**Protein content of uninfected human HFF-1 foreskin fibroblasts at the start of a monkeypox virus time course (1 to 384 of 3073)**

HFF-1 cells are human foreskin fibroblasts, the primary-type cells used here to study monkeypox virus infection. This sample is the mock-infected control collected at 0 hours, before any infection-related changes, and it serves as the baseline for the infection time course. The whole-cell lysates were digested and analysed by label-free shotgun proteomics.

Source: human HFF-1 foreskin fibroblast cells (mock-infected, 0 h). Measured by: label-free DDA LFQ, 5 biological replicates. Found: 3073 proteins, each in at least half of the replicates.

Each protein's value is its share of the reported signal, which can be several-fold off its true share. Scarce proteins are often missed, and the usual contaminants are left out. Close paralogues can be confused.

Symbol	Protein name	Abundance (%)	Found in
ACTB	Actin, cytoplasmic 1	5.8	5/5
VIM	Vimentin	4.3	5/5
ANXA2/ANXA2P2	Annexin A2	1.9	5/5
GAPDH	Glyceraldehyde-3-phosphate dehydrogenase	1.9	5/5
EEF1A1/EEF1A1P5	Elongation factor 1-alpha 1	1.5	5/5
TUBA1B	Tubulin alpha-1B chain	1.5	5/5
PKM	Pyruvate kinase PKM	1.4	5/5
FLNA	Filamin-A	1.3	5/5
LGALS1	Galectin-1	1.2	5/5
MYH9	Myosin-9	1.1	5/5
TUBB4B	Tubulin beta-4B chain	1	5/5
H2BC21/H2BC3/H2BC17/…	Histone H2B type 2-E	1	5/5
LMNA	Prelamin-A/C	0.87	5/5
ENO1	Alpha-enolase	0.84	5/5
H2AC14/H2AC12/H2AJ/…	Histone H2A type 1-J	0.84	5/5
S100A6	Protein S100-A6	0.83	5/5
CFL1	Cofilin-1	0.83	5/5
ANXA5	Annexin A5	0.83	5/5
ANXA1	Annexin A1	0.8	5/5
PFN1	Profilin-1	0.79	5/5
HSPA8	Heat shock cognate 71 kDa protein	0.77	5/5
LDHA	L-lactate dehydrogenase A chain	0.74	5/5
ACTA2/ACTG2	Actin, aortic smooth muscle	0.73	5/5
CALR	Calreticulin	0.72	5/5
H4C1	Histone H4	0.72	5/5
ALDOA	Fructose-bisphosphate aldolase A	0.66	5/5
CSRP1	Cysteine and glycine-rich protein 1	0.63	5/5
ACTN4	Alpha-actinin-4	0.62	5/5
YWHAZ	14-3-3 protein zeta/delta	0.59	5/5
HSP90AB1	Heat shock protein HSP 90-beta	0.58	5/5
TAGLN	Transgelin	0.57	5/5
TPI1	Triosephosphate isomerase	0.56	5/5
PRDX1	Peroxiredoxin-1	0.5	5/5
EEF2	Elongation factor 2	0.47	5/5
HSPA5	Endoplasmic reticulum chaperone BiP	0.47	5/5
P4HB	Protein disulfide-isomerase	0.46	5/5
HNRNPA1	Heterogeneous nuclear ribonucleoprotein A1	0.45	5/5
PRDX6	Peroxiredoxin-6	0.45	5/5
CALD1	Caldesmon	0.43	5/5
HSP90B1	Endoplasmin	0.42	5/5
ACTN1	Alpha-actinin-1	0.42	5/5
TUBB	Tubulin beta chain	0.4	5/5
FLNC	Filamin-C	0.39	5/5
TPM3	Tropomyosin alpha-3 chain	0.39	5/5
ANXA6	Annexin A6	0.38	5/5
HSPB1	Heat shock protein beta-1	0.38	5/5
PPIA	Peptidyl-prolyl cis-trans isomerase A	0.36	5/5
MYL6	Myosin light polypeptide 6	0.35	5/5
NME2	Nucleoside diphosphate kinase B	0.34	5/5
SERPINH1	Serpin H1	0.34	5/5
TXN	Thioredoxin	0.34	5/5
CKAP4	Cytoskeleton-associated protein 4	0.33	5/5
PDIA3	Protein disulfide-isomerase A3	0.33	5/5
MSN	Moesin	0.33	5/5
S100A11	Protein S100-A11	0.32	5/5
HNRNPA2B1	Heterogeneous nuclear ribonucleoproteins A2/B1	0.32	5/5
NPM1	Nucleophosmin	0.32	5/5
HSP90AA1	Heat shock protein HSP 90-alpha	0.31	5/5
AHNAK	Neuroblast differentiation-associated protein AHNAK	0.3	5/5
CAP1	Adenylyl cyclase-associated protein 1	0.29	5/5
CALU	Calumenin	0.29	5/5
PGK1	Phosphoglycerate kinase 1	0.28	5/5
TAGLN2	Transgelin-2	0.28	5/5
TRIM4	E3 ubiquitin-protein ligase TRIM4	0.24	3/5
RPS27A	Ubiquitin-ribosomal protein eS31 fusion protein	0.24	5/5
VCL	Vinculin	0.24	5/5
GANAB	Neutral alpha-glucosidase AB	0.23	5/5
ANPEP	Aminopeptidase N	0.23	5/5
CALM3/CALM2/CALM1	Calmodulin-3	0.23	5/5
TKT	Transketolase	0.22	5/5
TPM4	Tropomyosin alpha-4 chain	0.22	5/5
PGAM1	Phosphoglycerate mutase 1	0.22	5/5
EIF5A/EIF5AL1	Eukaryotic translation initiation factor 5A-1	0.21	5/5
H2BC14/H2BC15/H2BC9/…	Histone H2B type 1-M	0.2	5/5
RPLP2	Large ribosomal subunit protein P2	0.2	5/5
TLN1	Talin-1	0.2	5/5
TGM2	Protein-glutamine gamma-glutamyltransferase 2	0.19	5/5
CTSB	Cathepsin B	0.19	5/5
VCP	Transitional endoplasmic reticulum ATPase	0.19	5/5
CAV1	Caveolin-1	0.19	5/5
CLTC	Clathrin heavy chain 1	0.19	5/5
SOD1	Superoxide dismutase [Cu-Zn]	0.19	5/5
GSTO1	Glutathione S-transferase omega-1	0.19	5/5
RPS14	Small ribosomal subunit protein uS11	0.18	5/5
CLIC1	Chloride intracellular channel protein 1	0.18	5/5
PPIB	Peptidyl-prolyl cis-trans isomerase B	0.17	5/5
PDIA6	Protein disulfide-isomerase A6	0.17	5/5
LASP1	LIM and SH3 domain protein 1	0.17	5/5
H3C1/H3-4/H3-5	Histone H3.1	0.17	5/5
RPLP0	Large ribosomal subunit protein uL10	0.17	5/5
ATP5F1B	ATP synthase F(1) complex subunit beta, mitochondrial	0.17	5/5
TPM1	Tropomyosin alpha-1 chain	0.17	5/5
FN1	Fibronectin	0.16	5/5
YWHAE	14-3-3 protein epsilon	0.16	5/5
DSTN	Destrin	0.16	5/5
HNRNPK	Heterogeneous nuclear ribonucleoprotein K	0.16	5/5
LDHB	L-lactate dehydrogenase B chain	0.16	5/5
RPS5	Small ribosomal subunit protein uS7	0.15	5/5
UCHL1	Ubiquitin carboxyl-terminal hydrolase isozyme L1	0.15	5/5
EEF1G	Elongation factor 1-gamma	0.15	5/5
MYL6B	Myosin light chain 6B	0.15	5/5
FHL1	Four and a half LIM domains protein 1	0.15	5/5
GSN	Gelsolin	0.15	5/5
CLIC4	Chloride intracellular channel protein 4	0.15	5/5
TUBB8	Tubulin beta-8 chain	0.15	5/5
RPS18	Small ribosomal subunit protein uS13	0.15	5/5
RPSA	Small ribosomal subunit protein uS2	0.14	5/5
RPL7	Large ribosomal subunit protein uL30	0.14	5/5
HNRNPU	Heterogeneous nuclear ribonucleoprotein U	0.14	5/5
AKR1B1	Aldo-keto reductase family 1 member B1	0.14	5/5
ARF1	ADP-ribosylation factor 1	0.14	5/5
CAVIN1	Caveolae-associated protein 1	0.14	5/5
MYL9	Myosin regulatory light polypeptide 9	0.13	5/5
RPS2	Small ribosomal subunit protein uS5	0.13	5/5
RPS4X	Small ribosomal subunit protein eS4, X isoform	0.13	5/5
RACK1	Small ribosomal subunit protein RACK1	0.13	5/5
THY1	Thy-1 membrane glycoprotein	0.13	5/5
TUBB2A	Tubulin beta-2A chain	0.13	5/5
TUBB6	Tubulin beta-6 chain	0.13	5/5
ZYX	Zyxin	0.13	5/5
NCL	Nucleolin	0.13	5/5
COL6A3	Collagen alpha-3(VI) chain	0.13	5/5
ARHGDIA	Rho GDP-dissociation inhibitor 1	0.13	5/5
YWHAQ	14-3-3 protein theta	0.13	5/5
ATP5F1A	ATP synthase F(1) complex subunit alpha, mitochondrial	0.13	5/5
RPS3A	Small ribosomal subunit protein eS1	0.13	5/5
G6PD	Glucose-6-phosphate 1-dehydrogenase	0.12	5/5
IQGAP1	Ras GTPase-activating-like protein IQGAP1	0.12	5/5
RPL6	Large ribosomal subunit protein eL6	0.12	5/5
COL1A1	Collagen alpha-1(I) chain	0.12	5/5
RPL3	Large ribosomal subunit protein uL3	0.12	5/5
YBX1	Y-box-binding protein 1	0.12	5/5
CANX	Calnexin	0.12	5/5
PLEC	Plectin	0.12	5/5
EIF4A1	Eukaryotic initiation factor 4A-I	0.12	5/5
RPS7	Small ribosomal subunit protein eS7	0.12	5/5
RPS20	Small ribosomal subunit protein uS10	0.12	5/5
HNRNPD	Heterogeneous nuclear ribonucleoprotein D0	0.12	5/5
RPL31	Large ribosomal subunit protein eL31	0.12	5/5
RTN4	Reticulon-4	0.12	5/5
SOD2	Superoxide dismutase [Mn], mitochondrial	0.12	5/5
HSPD1	60 kDa heat shock protein, mitochondrial	0.11	5/5
ITGB1	Integrin beta-1	0.11	5/5
SET	Protein SET	0.11	5/5
GPI	Glucose-6-phosphate isomerase	0.11	5/5
RNH1	Ribonuclease inhibitor	0.11	5/5
RCN1	Reticulocalbin-1	0.11	5/5
S100A4	Protein S100-A4	0.11	5/5
RPS13	Small ribosomal subunit protein uS15	0.11	5/5
DPYSL2	Dihydropyrimidinase-related protein 2	0.11	5/5
HINT1	Adenosine 5'-monophosphoramidase HINT1	0.11	5/5
RCN3	Reticulocalbin-3	0.11	5/5
HMGB1/HMGB1P1	High mobility group protein B1	0.11	5/5
HNRNPA3	Heterogeneous nuclear ribonucleoprotein A3	0.11	5/5
WDR1	WD repeat-containing protein 1	0.11	5/5
CD44	CD44 antigen	0.11	5/5
ALDH1A1	Aldehyde dehydrogenase 1A1	0.11	5/5
PCBP1	Poly(rC)-binding protein 1	0.1	5/5
COL6A1	Collagen alpha-1(VI) chain	0.1	5/5
ACTR3	Actin-related protein 3	0.1	5/5
RPL4	Large ribosomal subunit protein uL4	0.1	5/5
SLC25A6	ADP/ATP translocase 3	0.1	5/5
PTBP1	Polypyrimidine tract-binding protein 1	0.1	5/5
PEBP1	Phosphatidylethanolamine-binding protein 1	0.1	5/5
GDI2	Rab GDP dissociation inhibitor beta	0.1	5/5
RPS9	Small ribosomal subunit protein uS4	0.1	5/5
TPT1	Translationally-controlled tumor protein	0.1	5/5
HSPA1A/HSPA1B	Heat shock 70 kDa protein 1A	0.098	5/5
CSTB	Cystatin-B	0.098	5/5
EEF1D	Elongation factor 1-delta	0.097	5/5
SH3BGRL3	SH3 domain-binding glutamic acid-rich-like protein 3	0.097	5/5
TXNDC5	Thioredoxin domain-containing protein 5	0.095	5/5
SEPTIN2	Septin-2	0.094	5/5
HNRNPA0	Heterogeneous nuclear ribonucleoprotein A0	0.093	5/5
COL1A2	Collagen alpha-2(I) chain	0.093	5/5
RAN	GTP-binding nuclear protein Ran	0.093	5/5
PABPC1	Polyadenylate-binding protein 1	0.091	5/5
PRKCSH	Glucosidase 2 subunit beta	0.091	5/5
RRBP1	Ribosome-binding protein 1	0.09	5/5
UBA1	Ubiquitin-like modifier-activating enzyme 1	0.09	5/5
RPS8	Small ribosomal subunit protein eS8	0.088	5/5
LRRC59	Leucine-rich repeat-containing protein 59	0.088	5/5
PLIN3	Perilipin-3	0.087	5/5
PTGES3	Prostaglandin E synthase 3	0.087	5/5
PLS3	Plastin-3	0.086	5/5
TALDO1	Transaldolase	0.086	5/5
ATP5F1D	ATP synthase F(1) complex subunit delta, mitochondrial	0.085	5/5
PDIA4	Protein disulfide-isomerase A4	0.085	5/5
RPL5	Large ribosomal subunit protein uL18	0.085	5/5
TPM2	Tropomyosin beta chain	0.084	5/5
MDH2	Malate dehydrogenase, mitochondrial	0.084	5/5
RPN2	Dolichyl-diphosphooligosaccharide--protein glycosyltransferase subunit 2	0.084	5/5
FSCN1	Fascin	0.083	5/5
COL6A2	Collagen alpha-2(VI) chain	0.083	5/5
RPL10	Large ribosomal subunit protein uL16	0.083	5/5
PPP2R1A	Serine/threonine-protein phosphatase 2A 65 kDa regulatory subunit A alpha isoform	0.082	5/5
THBS1	Thrombospondin-1	0.082	5/5
RPL8	Large ribosomal subunit protein uL2	0.081	5/5
FASN	Fatty acid synthase	0.08	5/5
DDX3X	ATP-dependent RNA helicase DDX3X	0.079	5/5
TCP1	T-complex protein 1 subunit alpha	0.079	5/5
XRCC6	X-ray repair cross-complementing protein 6	0.079	5/5
FKBP1A	Peptidyl-prolyl cis-trans isomerase FKBP1A	0.079	5/5
CCT3	T-complex protein 1 subunit gamma	0.078	5/5
MIF	Macrophage migration inhibitory factor	0.078	5/5
PPP1CA	Serine/threonine-protein phosphatase PP1-alpha catalytic subunit	0.078	5/5
CNN2	Calponin-2	0.077	5/5
CD59	CD59 glycoprotein	0.077	5/5
CD63	CD63 antigen	0.077	5/5
RPS19	Small ribosomal subunit protein eS19	0.076	5/5
SFPQ	Splicing factor, proline- and glutamine-rich	0.076	5/5
RPS12	Small ribosomal subunit protein eS12	0.075	5/5
RAB1A	Ras-related protein Rab-1A	0.075	5/5
PRDX2	Peroxiredoxin-2	0.074	5/5
RPL7A	Large ribosomal subunit protein eL8	0.074	5/5
FKBP10	Peptidyl-prolyl cis-trans isomerase FKBP10	0.073	5/5
ACTR2	Actin-related protein 2	0.072	5/5
HLA-A	HLA class I histocompatibility antigen, A alpha chain	0.072	5/5
RAB7A	Ras-related protein Rab-7a	0.072	5/5
RPL23A	Large ribosomal subunit protein uL23	0.071	5/5
ASPH	Aspartyl/asparaginyl beta-hydroxylase	0.071	5/5
CCT6A	T-complex protein 1 subunit zeta	0.071	5/5
KPNB1	Importin subunit beta-1	0.071	5/5
RBMX	RNA-binding motif protein, X chromosome	0.071	5/5
CCT2	T-complex protein 1 subunit beta	0.071	5/5
YWHAB	14-3-3 protein beta/alpha	0.07	5/5
GSTP1	Glutathione S-transferase P	0.07	5/5
RPL19	Large ribosomal subunit protein eL19	0.069	5/5
NQO1	NAD(P)H dehydrogenase [quinone] 1	0.069	5/5
RPL22	Large ribosomal subunit protein eL22	0.069	5/5
HSPA9	Stress-70 protein, mitochondrial	0.068	5/5
PRDX3	Thioredoxin-dependent peroxide reductase, mitochondrial	0.068	5/5
MAP4	Microtubule-associated protein 4	0.068	5/5
YWHAG	14-3-3 protein gamma	0.068	5/5
RPL15	Large ribosomal subunit protein eL15	0.067	5/5
STAM	Signal transducing adapter molecule 1	0.067	5/5
RPL10A	Large ribosomal subunit protein uL1	0.067	5/5
EZR	Ezrin	0.067	5/5
CORO1C	Coronin-1C	0.067	5/5
ACLY	ATP-citrate synthase	0.066	5/5
CAPN2	Calpain-2 catalytic subunit	0.066	5/5
NIBAN2	Protein Niban 2	0.066	5/5
PDLIM7	PDZ and LIM domain protein 7	0.066	5/5
MVP	Major vault protein	0.065	5/5
MYOF	Myoferlin	0.065	5/5
DYNLL2	Dynein light chain 2, cytoplasmic	0.065	5/5
UGDH	UDP-glucose 6-dehydrogenase	0.065	5/5
CTTN	Src substrate cortactin	0.063	5/5
CTSD	Cathepsin D	0.063	5/5
MAPK1	Mitogen-activated protein kinase 1	0.063	5/5
LIMA1	LIM domain and actin-binding protein 1	0.063	5/5
PGD	6-phosphogluconate dehydrogenase, decarboxylating	0.063	5/5
HNRNPL	Heterogeneous nuclear ribonucleoprotein L	0.063	5/5
RPL23	Large ribosomal subunit protein uL14	0.063	5/5
LAMP1	Lysosome-associated membrane glycoprotein 1	0.063	5/5
RPS3	Small ribosomal subunit protein uS3	0.063	5/5
RPL18	Large ribosomal subunit protein eL18	0.062	5/5
RPN1	Dolichyl-diphosphooligosaccharide--protein glycosyltransferase subunit 1	0.062	5/5
RPS15A	Small ribosomal subunit protein uS8	0.062	5/5
SFN	14-3-3 protein sigma	0.062	5/5
RPS10	Small ribosomal subunit protein eS10	0.062	5/5
ARF4	ADP-ribosylation factor 4	0.062	5/5
NONO	Non-POU domain-containing octamer-binding protein	0.061	5/5
DBN1	Drebrin	0.061	5/5
SND1	Staphylococcal nuclease domain-containing protein 1	0.061	5/5
EHD2	EH domain-containing protein 2	0.061	5/5
RPL12	Large ribosomal subunit protein uL11	0.061	5/5
DDOST	Dolichyl-diphosphooligosaccharide--protein glycosyltransferase 48 kDa subunit	0.061	5/5
RPL27	Large ribosomal subunit protein eL27	0.06	5/5
DYNC1H1	Cytoplasmic dynein 1 heavy chain 1	0.06	5/5
SERBP1	SERPINE1 mRNA-binding protein 1	0.06	5/5
MATR3	Matrin-3	0.06	5/5
RPS11	Small ribosomal subunit protein uS17	0.059	5/5
GARS1	Glycine--tRNA ligase	0.059	5/5
PSMD13	26S proteasome non-ATPase regulatory subunit 13	0.059	5/5
ARHGAP1	Rho GTPase-activating protein 1	0.059	5/5
RPL17	Large ribosomal subunit protein uL22	0.058	5/5
RHOA	Transforming protein RhoA	0.058	5/5
RPL26	Large ribosomal subunit protein uL24	0.058	5/5
CAPZB	F-actin-capping protein subunit beta	0.058	5/5
PARK7	Parkinson disease protein 7	0.057	5/5
CCT8	T-complex protein 1 subunit theta	0.057	5/5
P4HA2	Prolyl 4-hydroxylase subunit alpha-2	0.057	5/5
VAPA	Vesicle-associated membrane protein-associated protein A	0.057	5/5
HNRNPM	Heterogeneous nuclear ribonucleoprotein M	0.057	5/5
CNN3	Calponin-3	0.056	5/5
PEA15	Astrocytic phosphoprotein PEA-15	0.056	5/5
PSMA5	Proteasome subunit alpha type-5	0.056	5/5
STIP1	Stress-induced-phosphoprotein 1	0.055	5/5
VDAC1	Non-selective voltage-gated ion channel VDAC1	0.055	5/5
PSAP	Prosaposin	0.055	5/5
HNRNPR	Heterogeneous nuclear ribonucleoprotein R	0.055	5/5
SEPTIN11	Septin-11	0.054	5/5
NES	Nestin	0.054	5/5
MYO1C	Unconventional myosin-Ic	0.054	5/5
DDX39B	Spliceosome RNA helicase DDX39B	0.054	5/5
TMED10	Transmembrane emp24 domain-containing protein 10	0.053	5/5
LMAN1	Protein ERGIC-53	0.053	5/5
PRDX5	Peroxiredoxin-5, mitochondrial	0.053	5/5
MTPN	Myotrophin	0.053	5/5
RPS17	Small ribosomal subunit protein eS17	0.052	5/5
IPO7	Importin-7	0.052	5/5
RAP1B/RAP1BL	Ras-related protein Rap-1b	0.052	5/5
RPL14	Large ribosomal subunit protein eL14	0.052	5/5
NACA	Nascent polypeptide-associated complex subunit alpha, muscle-specific form	0.052	5/5
ARPC2	Actin-related protein 2/3 complex subunit 2	0.052	5/5
TXNRD1	Thioredoxin reductase 1, cytoplasmic	0.051	5/5
SEPTIN7	Septin-7	0.051	5/5
CAPNS1	Calpain small subunit 1	0.051	5/5
BANF1	Barrier-to-autointegration factor	0.051	5/5
MT2A/MT1G	Metallothionein-2	0.051	5/5
DBI	Acyl-CoA-binding protein	0.05	5/5
G3BP1	Ras GTPase-activating protein-binding protein 1	0.05	5/5
CCT5	T-complex protein 1 subunit epsilon	0.05	5/5
FHL2	Four and a half LIM domains protein 2	0.05	5/5
EHD3	EH domain-containing protein 3	0.05	5/5
EEF1B2	Elongation factor 1-beta	0.05	5/5
B2M	Beta-2-microglobulin	0.049	5/5
MME	Neprilysin	0.048	5/5
EEA1	Early endosome antigen 1	0.048	5/5
SAR1A	Small COPII coat GTPase SAR1A	0.048	5/5
CLTA	Clathrin light chain A	0.048	5/5
P4HA1	Prolyl 4-hydroxylase subunit alpha-1	0.048	5/5
CDC42	Cell division control protein 42 homolog	0.047	5/5
CAVIN3	Caveolae-associated protein 3	0.047	5/5
MDH1	Malate dehydrogenase, cytoplasmic	0.047	5/5
IPO5	Importin-5	0.047	5/5
PSMC4	26S proteasome regulatory subunit 6B	0.047	5/5
XRCC5	X-ray repair cross-complementing protein 5	0.047	5/5
MYL12A/MYL12B	Myosin regulatory light chain 12A	0.047	5/5
PRDX4	Peroxiredoxin-4	0.047	5/5
DDX5	Probable ATP-dependent RNA helicase DDX5	0.046	5/5
RPS25	Small ribosomal subunit protein eS25	0.046	5/5
NNMT	Nicotinamide N-methyltransferase	0.046	5/5
ACTR1A	Alpha-centractin	0.046	5/5
PSMA1	Proteasome subunit alpha type-1	0.045	5/5
ATL3	Atlastin-3	0.045	5/5
KATNAL2	Katanin p60 ATPase-containing subunit A-like 2	0.045	5/5
ESD	S-formylglutathione hydrolase	0.045	5/5
HNRNPH1	Heterogeneous nuclear ribonucleoprotein H	0.045	5/5
HNRNPF	Heterogeneous nuclear ribonucleoprotein F	0.045	5/5
WARS1	Tryptophan--tRNA ligase, cytoplasmic	0.045	5/5
SEC31A	Protein transport protein Sec31A	0.045	5/5
SPTAN1	Spectrin alpha chain, non-erythrocytic 1	0.045	5/5
CAPZA2	F-actin-capping protein subunit alpha-2	0.045	5/5
YWHAH	14-3-3 protein eta	0.044	5/5
GNAI2	Guanine nucleotide-binding protein G(i) subunit alpha-2	0.044	5/5
SEPTIN9	Septin-9	0.044	5/5
CYB5R3	NADH-cytochrome b5 reductase 3	0.044	5/5
H2AZ2/H2AZ1	Histone H2A.V	0.044	5/5
SCARB2	Lysosome membrane protein 2	0.044	5/5
MYDGF	Myeloid-derived growth factor	0.044	5/5
GNB1	Guanine nucleotide-binding protein G(I)/G(S)/G(T) subunit beta-1	0.043	5/5
GOT2	Aspartate aminotransferase, mitochondrial	0.043	5/5
RPL35	Large ribosomal subunit protein uL29	0.043	5/5
LGALS3	Galectin-3	0.043	5/5
RPL27A	Large ribosomal subunit protein uL15	0.043	5/5
ARPC1B	Actin-related protein 2/3 complex subunit 1B	0.043	5/5
RPL21	Large ribosomal subunit protein eL21	0.043	5/5
COPB1	Coatomer subunit beta	0.043	5/5
PDLIM5	PDZ and LIM domain protein 5	0.042	5/5
LMO7	LIM domain only protein 7	0.042	5/5
TUFM	Elongation factor Tu, mitochondrial	0.042	5/5
RPS29	Small ribosomal subunit protein uS14	0.042	5/5
PSMC1	26S proteasome regulatory subunit 4	0.042	5/5
PAPSS2	Bifunctional 3'-phosphoadenosine 5'-phosphosulfate synthase 2	0.042	5/5
SPARC	SPARC	0.042	5/5
CAPZA1	F-actin-capping protein subunit alpha-1	0.042	5/5
ANXA11	Annexin A11	0.042	5/5
RPL18A	Large ribosomal subunit protein eL20	0.042	5/5
PSMD2	26S proteasome non-ATPase regulatory subunit 2	0.041	5/5
NUTF2	Nuclear transport factor 2	0.041	5/5
COMT	Catechol O-methyltransferase	0.041	5/5
DPYSL3	Dihydropyrimidinase-related protein 3	0.041	5/5
MYH10	Myosin-10	0.041	5/5
TMSB4X	Thymosin beta-4	0.041	5/5
MARCKS	Myristoylated alanine-rich C-kinase substrate	0.041	5/5
ITGA2	Integrin alpha-2	0.04	5/5
RPS27L	Ribosomal protein eS27-like	0.04	5/5
VASP	Vasodilator-stimulated phosphoprotein	0.04	5/5
PTMA	Prothymosin alpha	0.04	5/5
SQSTM1	Sequestosome-1	0.04	5/5
HYOU1	Hypoxia up-regulated protein 1	0.04	5/5
FTH1	Ferritin heavy chain	0.04	5/5

Cytoskeletal proteins lead the list, with actin, vimentin, filamin and myosin-9 near the top alongside glycolytic enzymes such as GAPDH, pyruvate kinase and enolase. Smooth-muscle actin, transgelin and caldesmon are also abundant, a contractile signature common in fibroblasts grown in serum.